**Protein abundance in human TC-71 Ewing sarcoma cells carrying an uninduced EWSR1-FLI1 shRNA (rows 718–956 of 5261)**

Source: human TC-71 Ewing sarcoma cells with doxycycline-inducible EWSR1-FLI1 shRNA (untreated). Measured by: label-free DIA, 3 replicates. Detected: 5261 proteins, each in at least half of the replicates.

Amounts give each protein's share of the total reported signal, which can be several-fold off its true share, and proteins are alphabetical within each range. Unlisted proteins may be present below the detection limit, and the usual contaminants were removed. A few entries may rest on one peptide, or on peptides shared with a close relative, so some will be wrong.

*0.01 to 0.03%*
  ABCF2
  ACADM
  ACADVL
  ACOT7
  ACSL3
  ACTN1
  ADSL
  ADSS2
  AGL
  AIMP2
  AK3
  ANXA7
  APAF1
  APEH
  APMAP
  ARCN1
  ARPC4
  ARSA
  ASNS
  ATXN2L
  BAG6
  BBS9
  BCLAF1
  BLOC1S6
  BRIX1
  CAV1
  CDC42
  CKAP4
  CKMT1A
  CLUH
  COG6
  COMT
  CPNE3
  CPSF6
  CSNK2B
  CYB5B
  CYB5R3
  CYCS
  CYP51A1
  DDX23
  DDX39A
  DDX42
  DDX47
  DHCR24
  DHX16
  DKC1
  DLAT
  DLD
  DLST
  DNAJA2
  DOCK5
  DPP3
  DYNC2H1
  DYNLL1
  EBNA1BP2
  EIF2S3
  EIF4A2
  EIF4B
  EIF5
  EIF6
  ELP1
  ERAL1
  ERP29
  EWSR1
  EXOSC10
  FAM167B
  FDFT1
  FKBP3
  FLNB
  FUBP3
  FXR1
  GBF1
  GDI1
  GEMIN5
  GET3
  GNAI2
  GOT1
  GPATCH4
  GPS1
  GSPT1
  GSS
  H1-4
  HADH
  HAT1
  HDAC1
  HDAC2
  HIP1R
  HK2
  HMGA1
  HMGN1
  HNRNPH2
  HNRNPH3
  HPRT1
  HSD17B12
  HSP90AA4P
  HSPB1
  IARS2
  IDE
  IGF2BP3
  IGF2R
  INTS15
  KALRN
  KATNAL2
  KDM1A
  KPNA3
  KTN1
  LAMA3
  LETM1
  LMAN2
  LMBRD1
  LMNB2
  LRRK2
  LYN
  MACF1
  MAGI3
  MAP1B
  MKI67
  MTA2
  MTDH
  NAP1L4
  NAXE
  NCAPD2
  NDUFS3
  NDUFV1
  NEDD4L
  NIT2
  NLN
  NNT
  NUCKS1
  NUP133
  NUP98
  NVL
  OGDH
  PAK2
  PDHB
  PDS5B
  PES1
  PFKL
  PGAM4
  PGAM5
  PGM2L1
  PHYHD1
  PKP1
  PLAA
  PLOD1
  PLS3
  PMVK
  PNN
  POLR1A
  POLR2A
  POLR2B
  PPP5C
  PREP
  PRPF40A
  PRRC2C
  PSMB3
  PSMD5
  PTPRK
  RAB10
  RALGPS2
  RALY
  RBBP7
  RBM12
  RBM25
  RDH11
  RIF1
  RNPEP
  RNPS1
  RPAP3
  RPL37A
  RRM2
  RTRAF
  SAC3D1
  SACS
  SAFB
  SAMD9
  SAR1A
  SART1
  SCAF8
  SCD
  SEC31A
  SLC25A5
  SLC26A6
  SMAP
  SMARCA5
  SMARCD1
  SMC2
  SMCHD1
  SMU1
  SNRNP40
  SON
  SPART
  SRCAP
  SRPRB
  SRSF6
  SSR1
  SSR4
  STAT1
  SUB1
  SUCLA2
  SUCLG1
  SUPT5H
  SUPT6H
  SYNE1
  TAGLN2
  TATDN1
  TBCD
  TCF25
  TM9SF2
  TMEM63A
  TOMM22
  TOMM70
  TOP2B
  TP53BP1
  TPM3
  TRIP12
  TSFM
  TSR1
  TTLL12
  TWF1
  UBAP2L
  UBE2K
  UBE2N
  UBTF
  UCHL5
  UHRF1
  UMPS
  USP39
  USP5
  USP7
  UTP20
  UTS2
  VAPA
  VILL
  VPS35
  WDR43
  WDR77
  XPOT
  ZNF638